Title: TG 60:14

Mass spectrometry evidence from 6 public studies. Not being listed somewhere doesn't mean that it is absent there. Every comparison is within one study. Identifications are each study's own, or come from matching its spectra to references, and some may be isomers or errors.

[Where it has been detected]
- kidney (Mus musculus) [2 studies]
- sciatic nerve (Mus musculus) [2 studies]
- blood plasma (Mus musculus) [2 studies]
- liver (Mus musculus) [2 studies]
- BT-549 cells (Homo sapiens) [1 study]
- retina (Mus musculus) [1 study]
- dorsal root ganglion (Mus musculus) [1 study]
- skeletal muscle (Mus musculus) [1 study]

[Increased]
- blood plasma of male C57BL/6 mice | high-fat diet vs control diet, at 16 weeks | 12× (n=10)
- blood plasma of male C57BL/6 mice | high-fat diet vs control diet, at 24 weeks | 4× (n=8)
- human BT-549 breast cancer cells | eleostearic acid (25 µM, 8 h) vs vehicle, both with non-targeting siRNA | 40× (n=3)
- human BT-549 breast cancer cells | eleostearic acid (25 µM, 8 h) vs vehicle, both with ACSL1 siRNA | 43× (n=3)
- dorsal root ganglia of male C57BL/6 mice | high-fat diet vs control diet, at 24 weeks | 5.4× (n=10)

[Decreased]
- dorsal root ganglia of male C57BL/6 mice | diet reversal to 10% fat vs continued high-fat diet, at 24 weeks | 4.2× (n=10)
- liver of male C57BL/6J mice | aged (112 weeks) vs young (8 weeks) | 1.8× (n=5)